## Danio rerio ATP-dependent RNA helicase DDX54 (ddx54)

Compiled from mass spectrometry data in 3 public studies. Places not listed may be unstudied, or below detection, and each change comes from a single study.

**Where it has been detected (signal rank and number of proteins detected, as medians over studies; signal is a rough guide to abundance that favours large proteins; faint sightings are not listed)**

- liver | #1900 of 5200 (1 study)
- larval trunk | #4000 of 6800 (1 study)
- PAC2 cells | #4400 of 6400 (1 study)